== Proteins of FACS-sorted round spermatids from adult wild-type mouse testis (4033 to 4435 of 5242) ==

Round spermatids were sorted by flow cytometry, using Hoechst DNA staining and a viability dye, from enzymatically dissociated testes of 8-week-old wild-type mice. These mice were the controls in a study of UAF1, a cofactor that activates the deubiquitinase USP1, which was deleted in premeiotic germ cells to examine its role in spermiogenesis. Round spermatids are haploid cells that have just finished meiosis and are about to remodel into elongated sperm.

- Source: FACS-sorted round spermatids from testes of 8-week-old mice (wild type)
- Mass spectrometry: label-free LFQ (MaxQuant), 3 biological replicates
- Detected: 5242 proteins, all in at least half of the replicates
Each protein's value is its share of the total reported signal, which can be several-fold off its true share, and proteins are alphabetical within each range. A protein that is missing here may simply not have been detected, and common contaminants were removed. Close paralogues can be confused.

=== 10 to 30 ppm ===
- Aak1 AP2-associated protein kinase 1 [Q3UHJ0]
- Abcb7 Iron-sulfur clusters transporter ABCB7, mitochondrial [Q61102]
- Abcb9 ABC-type oligopeptide transporter ABCB9 [Q9JJ59]
- Abcc10 ATP-binding cassette sub-family C member 10 [Q8R4P9]
- Abhd17a Alpha/beta hydrolase domain-containing protein 17A [Q99JW1]
- Abhd6 Monoacylglycerol lipase ABHD6 [Q8R2Y0]
- Acsf2 Medium-chain acyl-CoA ligase ACSF2, mitochondrial [Q8VCW8]
- Adnp Activity-dependent neuroprotector homeobox protein [Q9Z103]
- Agfg2 Arf-GAP domain and FG repeat-containing protein 2 [Q80WC7]
- Agtpbp1 Cytosolic carboxypeptidase 1 [Q641K1]
- Ahdc1 Transcription factor Gibbin [Q6PAL7]
- Akr1c6/Akr1c21 Estradiol 17 beta-dehydrogenase 5 [P70694]
- Akt1s1 Proline-rich AKT1 substrate 1 [Q9D1F4]
- Aldh4a1 Delta-1-pyrroline-5-carboxylate dehydrogenase, mitochondrial [Q8CHT0]
- Alg10b Dol-P-Glc:Glc(2)Man(9)GlcNAc(2)-PP-Dol alpha-1,2-glucosyltransferase [Q3UGP8]
- Alg11 GDP-Man:Man(3)GlcNAc(2)-PP-Dol alpha-1,2-mannosyltransferase [Q3TZM9]
- Alkbh3 Alpha-ketoglutarate-dependent dioxygenase alkB homolog 3 [Q8K1E6]
- Anapc2 Anaphase-promoting complex subunit 2 [Q8BZQ7]
- Ankrd61 Ankyrin repeat domain-containing protein 61 [Q9CQM6]
- Anln Anillin [Q8K298]
- Anxa3 Annexin A3 [O35639]
- Aplf Aprataxin and PNK-like factor [Q9D842]
- Arb2a Cotranscriptional regulator ARB2A [Q3TNH5]
- Arfgef1 Brefeldin A-inhibited guanine nucleotide-exchange protein 1 [G3X9K3]
- Arhgef10 Rho guanine nucleotide exchange factor 10 [Q8C033]
- Arhgef6 Rho guanine nucleotide exchange factor 6 [Q8K4I3]
- Arl6ip4 ADP-ribosylation factor-like protein 6-interacting protein 4 [Q9JM93]
- Asap1 Arf-GAP with SH3 domain, ANK repeat and PH domain-containing protein 1 [Q9QWY8]
- Ascc1 Activating signal cointegrator 1 complex subunit 1 [Q9D8Z1]
- Ascc2 Activating signal cointegrator 1 complex subunit 2 [Q91WR3]
- Ass1 Argininosuccinate synthase [P16460]
- Atf7ip2 Activating transcription factor 7-interacting protein 2 [Q3UL97]
- Atp2b1 Plasma membrane calcium-transporting ATPase 1 [G5E829]
- Atpaf1 ATP synthase mitochondrial F1 complex assembly factor 1 [Q811I0]
- Auh Methylglutaconyl-CoA hydratase, mitochondrial [Q9JLZ3]
- Aurkc Aurora kinase C [O88445]
- B4galnt1 Beta-1,4 N-acetylgalactosaminyltransferase 1 [Q09200]
- B9d1 B9 domain-containing protein 1 [Q9R1S0]
- Baz2b Bromodomain adjacent to zinc finger domain protein 2B [A2AUY4]
- Bbs4 BBSome complex member BBS4 [Q8C1Z7]
- Bcl2l13 Bcl-2-like protein 13 [P59017]
- Bcs1l Mitochondrial chaperone BCS1 [Q9CZP5]
- Braf Serine/threonine-protein kinase B-raf [P28028]
- Brk1 Protein BRICK1 [Q91VR8]
- Brme1 Break repair meiotic recombinase recruitment factor 1 [Q6DIA7]
- Capn2 Calpain-2 catalytic subunit [O08529]
- Capza3 F-actin-capping protein subunit alpha-3 [P70190]
- Catsperg1 Cation channel sperm-associated protein subunit gamma 1 [E9Q355]
- Catsperz Cation channel sperm-associated auxiliary subunit zeta [Q9CQP8]
- Cc2d1a Coiled-coil and C2 domain-containing protein 1A [Q8K1A6]
- Ccdc157 Coiled-coil domain-containing protein 157 [Q5SPX1]
- Ccdc181 Coiled-coil domain-containing protein 181 [Q80ZU5]
- Ccdc6 Coiled-coil domain-containing protein 6 [D3YZP9]
- Ccdc63 Coiled-coil domain-containing protein 63 [Q8CDV6]
- Ccnl2 Cyclin-L2 [Q9JJA7]
- Cd46 Membrane cofactor protein [O88174]
- Cdc123 Translation initiation factor eIF2 assembly protein [Q8CII2]
- Cdc23 Cell division cycle protein 23 homolog [Q8BGZ4]
- Cdc37l1 Hsp90 co-chaperone Cdc37-like 1 [Q9CZP7]
- Cdc40 Pre-mRNA-processing factor 17 [Q9DC48]
- Cdyl Chromodomain Y-like protein [Q9WTK2]
- Celf2 CUGBP Elav-like family member 2 [Q9Z0H4]
- Cfap119 Cilia- and flagella-associated protein 119 [Q6NZQ0]
- Cfap184 Cilia- and flagella-associated protein 184 [Q9CR92]
- Chchd5 Coiled-coil-helix-coiled-coil-helix domain-containing protein 5 [Q9CQP3]
- Chka Choline kinase alpha [O54804]
- Chlsn Cholesin [Q9CXL3]
- Clasrp CLK4-associating serine/arginine rich protein [Q8CFC7]
- Cmc4 Cx9C motif-containing protein 4 [Q61908]
- Coil Coilin [Q5SU73]
- Coro7 Coronin-7 [Q9D2V7]
- Cp Ceruloplasmin [Q61147]
- Cpa5 Carboxypeptidase A5 [Q8R4H4]
- Ctc1 CST complex subunit CTC1 [Q5SUQ9]
- Ctsc Dipeptidyl peptidase 1 [P97821]
- Ctsh Pro-cathepsin H [P49935]
- Cxxc1 CXXC-type zinc finger protein 1 [Q9CWW7]
- Dalrd3 DALR anticodon-binding domain-containing protein 3 [Q6PJN8]
- Dcun1d3 DCN1-like protein 3 [Q8K0V2]
- Ddb2 DNA damage-binding protein 2 [Q99J79]
- Ddi1 Protein DDI1 homolog 1 [Q9DAF3]
- Ddi2 Protein DDI1 homolog 2 [A2ADY9]
- Ddx50 ATP-dependent RNA helicase DDX50 [Q99MJ9]
- Desi1 Desumoylating isopeptidase 1 [Q9CQT7]
- Deup1 Deuterosome assembly protein 1 [Q7M6Y5]
- Dffa DNA fragmentation factor subunit alpha [O54786]
- Dgat1 Diacylglycerol O-acyltransferase 1 [Q9Z2A7]
- Dhx32 Putative pre-mRNA-splicing factor ATP-dependent RNA helicase DHX32 [Q8BZS9]
- Dlg1 Disks large homolog 1 [Q811D0]
- Dlgap5 Disks large-associated protein 5 [Q8K4R9]
- Dmrt1 Doublesex- and mab-3-related transcription factor 1 [Q9QZ59]
- Dpm3 Dolichol-phosphate mannosyltransferase subunit 3 [Q9D1Q4]
- Dpp8 Dipeptidyl peptidase 8 [Q80YA7]
- Ebna1bp2 Probable rRNA-processing protein EBP2 [Q9D903]
- Ehbp1l1 EH domain-binding protein 1-like protein 1 [Q99MS7]
- Ehd2 EH domain-containing protein 2 [Q8BH64]
- Eif2ak2 Interferon-induced, double-stranded RNA-activated protein kinase [Q03963]
- Eif4e2 Eukaryotic translation initiation factor 4E type 2 [Q8BMB3]
- Eloa Elongin-A [Q8CB77]
- Enkd1 Enkurin domain-containing protein 1 [Q7TSV9]
- Entpd1 Ectonucleoside triphosphate diphosphohydrolase 1 [P55772]
- Entr1 Endosome-associated-trafficking regulator 1 [A2AIW0]
- Ergic1 Endoplasmic reticulum-Golgi intermediate compartment protein 1 [Q9DC16]
- Erich6 Glutamate-rich protein 6 [D3Z6S9]
- Esf1 ESF1 homolog [Q3V1V3]
- Exoc2 Exocyst complex component 2 [Q9D4H1]
- Exoc3 Exocyst complex component 3 [Q6KAR6]
- Exoc8 Exocyst complex component 8 [Q6PGF7]
- Ezr Ezrin [P26040]
- Fa2h Fatty acid 2-hydroxylase [Q5MPP0]
- Fads2 Acyl-CoA 6-desaturase [Q9Z0R9]
- Fam120b Constitutive coactivator of peroxisome proliferator-activated receptor gamma [Q6RI63]
- Fam13b Protein FAM13B [Q8K2H3]
- Fam50b Protein FAM50B [Q9WTJ8]
- Fbxo6 F-box only protein 6 [Q9QZN4]
- Fcho2 F-BAR domain only protein 2 [Q3UQN2]
- Fdx1 Adrenodoxin, mitochondrial [P46656]
- Fdxr NADPH:adrenodoxin oxidoreductase, mitochondrial [Q61578]
- Fermt2 Fermitin family homolog 2 [Q8CIB5]
- Fibp Acidic fibroblast growth factor intracellular-binding protein [Q9JI19]
- Fkbp10 Peptidyl-prolyl cis-trans isomerase FKBP10 [Q61576]
- Flacc1 Flagellum-associated coiled-coil domain-containing protein 1 [Q8BVM7]
- Fmo2 Dimethylaniline monooxygenase [N-oxide-forming] 2 [Q8K2I3]
- Fto Alpha-ketoglutarate-dependent dioxygenase FTO [Q8BGW1]
- Fut8 Alpha-(1,6)-fucosyltransferase [Q9WTS2]
- Gadd45gip1 Large ribosomal subunit protein mL64 [Q9CR59]
- Galk2 N-acetylgalactosamine kinase [Q68FH4]
- Galnt7 N-acetylgalactosaminyltransferase 7 [Q80VA0]
- Garnl3 GTPase-activating Rap/Ran-GAP domain-like protein 3 [Q3V0G7]
- Gatd1 Glutamine amidotransferase-like class 1 domain-containing protein 1 [Q8BFQ8]
- Gba2 Non-lysosomal glucosylceramidase [Q69ZF3]
- Gbe1 1,4-alpha-glucan-branching enzyme [Q9D6Y9]
- Gcc1 GRIP and coiled-coil domain-containing protein 1 [Q9D4H2]
- Gcc2 GRIP and coiled-coil domain-containing protein 2 [Q8CHG3]
- Gda Guanine deaminase [Q9R111]
- Ggact Gamma-glutamylaminecyclotransferase [Q923B0]
- Gid4 Glucose-induced degradation protein 4 homolog [Q9CPY6]
- Gins3 DNA replication complex GINS protein PSF3 [Q9CY94]
- Gna13 Guanine nucleotide-binding protein subunit alpha-13 [P27601]
- Gnaq Guanine nucleotide-binding protein G(q) subunit alpha [P21279]
- Gnb1l Guanine nucleotide-binding protein subunit beta-like protein 1 [Q9EQ15]
- Gnl3 Guanine nucleotide-binding protein-like 3 [Q8CI11]
- Golga7 Golgin subfamily A member 7 [Q91W53]
- Gphn Gephyrin [Q8BUV3]
- Gpn1 GPN-loop GTPase 1 [Q8VCE2]
- Gpr89 Golgi pH regulator [Q8BS95]
- Gsn Gelsolin [P13020]
- Gtdc1 tRNA-queuosine alpha-mannosyltransferase [Q8BW56]
- Gxylt1 Glucoside xylosyltransferase 1 [Q3UHH8]
- H2ac20/Hist2h2aa1 Histone H2A type 2-C [Q64523]
- Hace1 E3 ubiquitin-protein ligase HACE1 [Q3U0D9]
- Haus7 HAUS augmin-like complex subunit 7 [Q8BKT8]
- Hexim1 Protein HEXIM1 [Q8R409]
- Hgh1 Protein HGH1 homolog [Q8C3I8]
- Hikeshi Protein Hikeshi [Q9DD02]
- Hmgn5 High mobility group nucleosome-binding domain-containing protein 5 [Q9JL35]
- Homez Homeobox and leucine zipper protein Homez [Q80W88]
- Hpcal1 Hippocalcin-like protein 1 [P62748]
- Hsd3b6 3 beta-hydroxysteroid dehydrogenase/Delta 5-->4-isomerase type 6 [O35469]
- Ilk Scaffold protein ILK [O55222]
- Ino80c INO80 complex subunit C [Q8BHA0]
- Inpp5b Type II inositol 1,4,5-trisphosphate 5-phosphatase [Q8K337]
- Ints12 Integrator complex subunit 12 [Q9D168]
- Ints2 Integrator complex subunit 2 [Q80UK8]
- Ints5 Integrator complex subunit 5 [Q8CHT3]
- Ints9 Integrator complex subunit 9 [Q8K114]
- Iqcf3 IQ domain-containing protein F3 [Q9D498]
- Itgb3bp Centromere protein R [Q9CQ82]
- Itm2b Integral membrane protein 2B [O89051]
- Ivns1abp Influenza virus NS1A-binding protein homolog [Q920Q8]
- Kbtbd11 Kelch repeat and BTB domain-containing protein 11 [Q8BNW9]
- Kdm3b Lysine-specific demethylase 3B [Q6ZPY7]
- Kif4 Chromosome-associated kinesin KIF4 [P33174]
- Kifc1 Kinesin-like protein KIFC1 [Q9QWT9]
- Klc3 Kinesin light chain 3 [Q91W40]
- Klc4 Kinesin light chain 4 [Q9DBS5]
- Larp4b La-related protein 4B [Q6A0A2]
- Lemd2 LEM domain-containing protein 2 [Q6DVA0]
- Lemd3 Inner nuclear membrane protein Man1 [Q9WU40]
- Lgals3bp Galectin-3-binding protein [Q07797]
- Lima1 LIM domain and actin-binding protein 1 [Q9ERG0]
- Lpcat4 Lysophospholipid acyltransferase LPCAT4 [Q6NVG1]
- Lrba Lipopolysaccharide-responsive and beige-like anchor protein [Q9ESE1]
- Lrrc14 Leucine-rich repeat-containing protein 14 [Q8VC16]
- Lrrc57 Leucine-rich repeat-containing protein 57 [Q9D1G5]
- Lrrc9 Leucine-rich repeat-containing protein 9 [Q8CDN9]
- Lrriq4 Leucine-rich repeat and IQ domain-containing protein 4 [A6H6A4]
- Lsm1 U6 snRNA-associated Sm-like protein LSm1 [Q8VC85]
- Maip1 m-AAA protease-interacting protein 1, mitochondrial [Q8BHE8]
- Man1b1 Endoplasmic reticulum mannosyl-oligosaccharide 1,2-alpha-mannosidase [A2AJ15]
- Man2b1 Lysosomal alpha-mannosidase [O09159]
- Manea Glycoprotein endo-alpha-1,2-mannosidase [Q6NXH2]
- Maob Amine oxidase [flavin-containing] B [Q8BW75]
- Map2k4 Dual specificity mitogen-activated protein kinase kinase 4 [P47809]
- Map2k5 Dual specificity mitogen-activated protein kinase kinase 5 [Q9WVS7]
- Map4k5 Mitogen-activated protein kinase kinase kinase kinase 5 [Q8BPM2]
- Mapk14 Mitogen-activated protein kinase 14 [P47811]
- Mcam Cell surface glycoprotein MUC18 [Q8R2Y2]
- Mcfd2 Multiple coagulation factor deficiency protein 2 homolog [Q8K5B2]
- Mecp2 Methyl-CpG-binding protein 2 [Q9Z2D6]
- Meioc Meiosis-specific coiled-coil domain-containing protein MEIOC [A2AG06]
- Mepce 7SK snRNA methylphosphate capping enzyme [Q8K3A9]
- Mettl16 RNA N(6)-adenosine-methyltransferase METTL16 [Q9CQG2]
- Mical2 [F-actin]-monooxygenase MICAL2 [Q8BML1]
- Mier3 Mesoderm induction early response protein 3 [Q3UHF3]
- Mkln1 Muskelin [O89050]
- Mlycd Malonyl-CoA decarboxylase, mitochondrial [Q99J39]
- Mmaa Methylmalonic aciduria type A homolog, mitochondrial [Q8C7H1]
- Mme Neprilysin [Q61391]
- Mmut Methylmalonyl-CoA mutase, mitochondrial [P16332]
- Morc2b ATPase MORC2B [Q8C5W4]
- Mreg Melanoregulin [Q6NVG5]
- Mri1 Methylthioribose-1-phosphate isomerase [Q9CQT1]
- Mrpl24 Large ribosomal subunit protein uL24m [Q9CQ06]
- Mrpl39 Large ribosomal subunit protein mL39 [Q9JKF7]
- Mrpl45 Large ribosomal subunit protein mL45 [Q9D0Q7]
- Mrpl53 Large ribosomal subunit protein mL53 [Q9D1H8]
- Mrps2 Small ribosomal subunit protein uS2m [Q924T2]
- Mrps21 Small ribosomal subunit protein bS21m [P58059]
- Mrps25 Small ribosomal subunit protein mS25 [Q9D125]
- Mrps26 Small ribosomal subunit protein mS26 [Q80ZS3]
- Mrps35 Small ribosomal subunit protein mS35 [Q8BJZ4]
- Mtfp1 Mitochondrial fission process protein 1 [Q9CRB8]
- Myo1b Unconventional myosin-Ib [P46735]
- Nat2 Arylamine N-acetyltransferase 2 [P50295]
- Nceh1 Neutral cholesterol ester hydrolase 1 [Q8BLF1]
- Ncor1 Nuclear receptor corepressor 1 [Q60974]
- Ndrg1 Protein NDRG1 [Q62433]
- Nhlrc2 NHL repeat-containing protein 2 [Q8BZW8]
- Nop16 Nucleolar protein 16 [Q9CPT5]
- Npc2 NPC intracellular cholesterol transporter 2 [Q9Z0J0]
- Npepl1 Probable aminopeptidase NPEPL1 [Q6NSR8]
- Nrde2 Nuclear exosome regulator NRDE2 [Q80XC6]
- Nsdhl Sterol-4-alpha-carboxylate 3-dehydrogenase, decarboxylating [Q9R1J0]
- Nudt15 Nucleotide triphosphate diphosphatase NUDT15 [Q8BG93]
- Nufip2 FMR1-interacting protein NUFIP2 [Q5F2E7]
- Nup210 Nuclear pore membrane glycoprotein 210 [Q9QY81]
- Osbpl11 Oxysterol-binding protein-related protein 11 [Q8CI95]
- Ovca2 Esterase OVCA2 [Q9D7E3]
- P4ha1 Prolyl 4-hydroxylase subunit alpha-1 [Q60715]
- Pacrgl PACRG-like protein [Q9D3X5]
- Palm Paralemmin-1 [Q9Z0P4]
- Parva Alpha-parvin [Q9EPC1]
- Pbrm1 Protein polybromo-1 [Q8BSQ9]
- Pdzd8 PDZ domain-containing protein 8 [B9EJ80]
- Pgap1 GPI inositol-deacylase [Q3UUQ7]
- Pgs1 CDP-diacylglycerol--glycerol-3-phosphate 3-phosphatidyltransferase, mitochondrial [Q8BHF7]
- Phykpl 5-phosphohydroxy-L-lysine phospho-lyase [Q8R1K4]
- Pi4k2b Phosphatidylinositol 4-kinase type 2-beta [Q8CBQ5]
- Pierce1 Piercer of microtubule wall 1 protein [Q5BN45]
- Pigo GPI ethanolamine phosphate transferase 3, catalytic subunit [Q9JJI6]
- Pik3r4 Phosphoinositide 3-kinase regulatory subunit 4 [Q8VD65]
- Pkn2 Serine/threonine-protein kinase N2 [Q8BWW9]
- Plcb3 1-phosphatidylinositol 4,5-bisphosphate phosphodiesterase beta-3 [P51432]
- Plcd1 1-phosphatidylinositol 4,5-bisphosphate phosphodiesterase delta-1 [Q8R3B1]
- Pld3 5'-3' exonuclease PLD3 [O35405]
- Plpp1 Phospholipid phosphatase 1 [Q61469]
- Plxnb2 Plexin-B2 [B2RXS4]
- Pnpla7 Patatin-like phospholipase domain-containing protein 7 [A2AJ88]
- Poglut3 Protein O-glucosyltransferase 3 [G5E897]
- Polr2l DNA-directed RNA polymerases I, II, and III subunit RPABC5 [P62876]
- Pphln1 Periphilin-1 [Q8K2H1]
- Ppil3 Peptidyl-prolyl cis-trans isomerase-like 3 [Q9D6L8]
- Ppp1r42 Protein phosphatase 1 regulatory subunit 42 [Q8R1Z4]
- Prc1 Protein regulator of cytokinesis 1 [Q99K43]
- Prkn E3 ubiquitin-protein ligase parkin [Q9WVS6]
- Prok2 Prokineticin-2 [Q9QXU7]
- Prss54 Inactive serine protease 54 [Q7M756]
- Ptges2 Prostaglandin E synthase 2 [Q8BWM0]
- Ptgr3 Prostaglandin reductase-3 [Q8BGC4]
- Ptp4a2/Ptp4a1 Protein tyrosine phosphatase type IVA 2 [O70274]
- Ptpn11 Tyrosine-protein phosphatase non-receptor type 11 [P35235]
- Ptpn20 Tyrosine-protein phosphatase non-receptor type 20 [O55082]
- Q8BGC1 UPF0489 protein C5orf22 homolog
- Q922M7 Ashwin
- Q9D1Z2 Uncharacterized protein C11orf91 homolog
- Q9DAQ4 Uncharacterized protein C2orf81 homolog
- Qtrt1 Queuine tRNA-ribosyltransferase catalytic subunit 1 [Q9JMA2]
- Rab11fip3 Rab11 family-interacting protein 3 [Q8CHD8]
- Rab36 Ras-related protein Rab-36 [Q8CAM5]
- Rab3il1 Guanine nucleotide exchange factor for Rab-3A [Q8VDV3]
- Rab9a Ras-related protein Rab-9A [Q9R0M6]
- Rabggtb Geranylgeranyl transferase type-2 subunit beta [P53612]
- Rabif Guanine nucleotide exchange factor MSS4 [Q91X96]
- Rabl3 Rab-like protein 3 [Q9D4V7]
- Rabl6 Rab-like protein 6 [Q5U3K5]
- Rap1gds1 Rap1 GTPase-GDP dissociation stimulator 1 [E9Q912]
- Rasl2-9 GTP-binding nuclear protein Ran, testis-specific isoform [Q61820]
- Reep6 Receptor expression-enhancing protein 6 [Q9JM62]
- Rimoc1 RAB7A-interacting MON1-CCZ1 complex subunit 1 [Q8BR90]
- Rmdn2 Regulator of microtubule dynamics protein 2 [Q8BSE0]
- Rmnd5b E3 ubiquitin-protein transferase RMND5B [Q91YQ7]
- Rnaseh2c Ribonuclease H2 subunit C [Q9CQ18]
- Rpgrip1 X-linked retinitis pigmentosa GTPase regulator-interacting protein 1 [Q9EPQ2]
- Rps6ka3 Ribosomal protein S6 kinase alpha-3 [P18654]
- Rps6ka6 Ribosomal protein S6 kinase alpha-6 [Q7TPS0]
- Rrm2 Ribonucleoside-diphosphate reductase subunit M2 [P11157]
- Rrp9 U3 small nucleolar RNA-interacting protein 2 [Q91WM3]
- Rsu1 Ras suppressor protein 1 [Q01730]
- Rtf2 Replication termination factor 2 [Q99K95]
- S100a4 Protein S100-A4 [P07091]
- S100a9 Protein S100-A9 [P31725]
- Sac3d1 SAC3 domain-containing protein 1 [A6H687]
- Sap30bp SAP30-binding protein [Q02614]
- Sbf1 Myotubularin-related protein 5 [Q6ZPE2]
- Scai Protein SCAI [Q8C8N2]
- Sdad1 Protein SDA1 homolog [Q80UZ2]
- Sec24a Protein transport protein Sec24A [Q3U2P1]
- Septin8 Septin-8 [Q8CHH9]
- Setd1a Histone-lysine N-methyltransferase SETD1A [E9PYH6]
- Sgsm3 Small G protein signaling modulator 3 [Q8VCZ6]
- Sh2b1 SH2B adapter protein 1 [Q91ZM2]
- Sike1 Suppressor of IKBKE 1 [Q9CPR7]
- Sin3a Paired amphipathic helix protein Sin3a [Q60520]
- Slc25a21 Mitochondrial 2-oxodicarboxylate carrier [Q8BZ09]
- Slc29a1 Equilibrative nucleoside transporter 1 [Q9JIM1]
- Slc35a3 UDP-N-acetylglucosamine transporter [Q8R1T4]
- Slc39a6 Zinc transporter ZIP6 [Q8C145]
- Slu7 Pre-mRNA-splicing factor SLU7 [Q8BHJ9]
- Smg5 Nonsense-mediated mRNA decay factor SMG5 [Q6ZPY2]
- Smim1 Small integral membrane protein 1 [P0C8K7]
- Smim14 Small integral membrane protein 14 [Q91VT8]
- Smurf2 E3 ubiquitin-protein ligase SMURF2 [A2A5Z6]
- Snx19 Sorting nexin-19 [Q6P4T1]
- Soat1 Sterol O-acyltransferase 1 [Q61263]
- Spc25 Kinetochore protein Spc25 [Q3UA16]
- Spen Msx2-interacting protein [Q62504]
- Spryd4 SPRY domain-containing protein 4 [Q91WK1]
- Sptlc1 Serine palmitoyltransferase 1 [O35704]
- Sptlc2 Serine palmitoyltransferase 2 [P97363]
- Ssty1 Y-linked testis-specific protein 1 [P13675]
- Stk38l Serine/threonine-protein kinase 38-like [Q7TSE6]
- Stk4 Serine/threonine-protein kinase 4 [Q9JI11]
- Stkld1 Serine/threonine kinase-like domain-containing protein STKLD1 [Q80YS9]
- Sult1a1 Sulfotransferase 1A1 [P52840]
- Sun1 SUN domain-containing protein 1 [Q9D666]
- Suz12 Polycomb protein Suz12 [Q80U70]
- Swap70 Switch-associated protein 70 [Q6A028]
- Swi5 DNA repair protein SWI5 homolog [Q8K3D3]
- Tacc1 Transforming acidic coiled-coil-containing protein 1 [Q6Y685]
- Taco1 Translational activator of cytochrome c oxidase 1 [Q8K0Z7]
- Taf2 Transcription initiation factor TFIID subunit 2 [Q8C176]
- Tango2 Transport and Golgi organization 2 homolog [P54797]
- Tatdn1 Deoxyribonuclease TATDN1 [Q6P8M1]
- Tbc1d13 TBC1 domain family member 13 [Q8R3D1]
- Tbc1d23 TBC1 domain family member 23 [Q8K0F1]
- Tbc1d8b TBC1 domain family member 8B [A3KGB4]
- Tinf2 TERF1-interacting nuclear factor 2 [Q9QXG9]
- Tjp2 Tight junction protein 2 [Q9Z0U1]
- Tlk2 Serine/threonine-protein kinase tousled-like 2 [O55047]
- Tmco6 Transmembrane and coiled-coil domain-containing protein 6 [Q8BQX5]
- Tmigd3 Transmembrane domain-containing protein TMIGD3 [G3X8R9]
- Topbp1 DNA topoisomerase 2-binding protein 1 [Q6ZQF0]
- Tor1aip2 Torsin-1A-interacting protein 2 [Q8BYU6]
- Tpm1 Tropomyosin alpha-1 chain [P58771]
- Tprkb EKC/KEOPS complex subunit Tprkb [Q8QZZ7]
- Trim25 E3 ubiquitin/ISG15 ligase TRIM25 [Q61510]
- Trim41 E3 ubiquitin-protein ligase TRIM41 [Q5NCC3]
- Tsc22d3 TSC22 domain family protein 3 [Q9Z2S7]
- Tsnaxip1 Translin-associated factor X-interacting protein 1 [Q99P25]
- Ttc19 Tetratricopeptide repeat protein 19, mitochondrial [Q8CC21]
- Tubgcp3 Gamma-tubulin complex component 3 [P58854]
- Tubgcp4 Gamma-tubulin complex component 4 [Q9D4F8]
- Tut4 Terminal uridylyltransferase 4 [B2RX14]
- Txlng Gamma-taxilin [Q8BHN1]
- Ube2a Ubiquitin-conjugating enzyme E2 A [Q9Z255]
- Ubqln3 Ubiquilin-3 [Q8C5U9]
- Ubtf Nucleolar transcription factor 1 [P25976]
- Uck1 Uridine-cytidine kinase 1 [P52623]
- Ufsp2 Ufm1-specific protease 2 [Q99K23]
- Unc45a Protein unc-45 homolog A [Q99KD5]
- Usp1 Ubiquitin carboxyl-terminal hydrolase 1 [Q8BJQ2]
- Usp10 Ubiquitin carboxyl-terminal hydrolase 10 [P52479]
- Usp25 Ubiquitin carboxyl-terminal hydrolase 25 [P57080]
- Utp15 U3 small nucleolar RNA-associated protein 15 homolog [Q8C7V3]
- Utp20 Small subunit processome component 20 homolog [Q5XG71]
- Vhl von Hippel-Lindau disease tumor suppressor [P40338]
- Vps18 Vacuolar protein sorting-associated protein 18 homolog [Q8R307]
- Vps39 Vam6/Vps39-like protein [Q8R5L3]
- Vps52 Vacuolar protein sorting-associated protein 52 homolog [Q8C754]
- Vrk2 Serine/threonine-protein kinase VRK2 [Q8BN21]
- Vwa8 von Willebrand factor A domain-containing protein 8 [Q8CC88]
- Washc3 WASH complex subunit 3 [Q9CR27]
- Washc4 WASH complex subunit 4 [Q3UMB9]
- Wbp4 WW domain-binding protein 4 [Q61048]
- Wdr3 WD repeat-containing protein 3 [Q8BHB4]
- Wdr93 WD repeat-containing protein 93 [Q402B2]
- Wrap73 WD repeat-containing protein WRAP73 [Q9JM98]
- Yif1a Protein YIF1A [Q91XB7]
- Yipf3 Protein YIPF3 [Q3UDR8]
- Yipf4 Protein YIPF4 [Q8C407]
- Ythdf1 YTH domain-containing family protein 1 [P59326]
- Zdhhc5 Palmitoyltransferase ZDHHC5 [Q8VDZ4]
- Zfp39 Zinc finger protein 39 [Q02525]
- Zhx3 Zinc fingers and homeoboxes protein 3 [Q8C0Q2]
- Zmym2 Zinc finger MYM-type protein 2 [Q9CU65]
- Znf281 Zinc finger protein 281 [Q99LI5]
- Znf512 Zinc finger protein 512 [Q69Z99]
- Znf593 Zinc finger protein 593 [Q9DB42]
- Znf598 E3 ubiquitin-protein ligase ZNF598 [Q80YR4]
- Znfx1 NFX1-type zinc finger-containing protein 1 [Q8R151]
- Zswim8 Zinc finger SWIM domain-containing protein 8 [Q3UHH1]
- Zwint Outer kinetochore KNL1 complex subunit ZWINT [Q9CQU5]